Toxoplasma gondii TGGT1_309600 Uncharacterized protein

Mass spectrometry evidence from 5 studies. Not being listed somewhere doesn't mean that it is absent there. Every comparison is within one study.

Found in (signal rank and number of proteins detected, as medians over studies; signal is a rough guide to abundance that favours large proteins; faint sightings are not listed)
cultured cells  rank 480 of 2600 (1 study)
tachyzoites  rank 650 of 4400 (3 studies, 590 to 1100)

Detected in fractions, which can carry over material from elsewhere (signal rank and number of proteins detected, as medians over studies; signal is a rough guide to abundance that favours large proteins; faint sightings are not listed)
tachyzoites, cytoskeleton  rank 93 of 980 (1 study)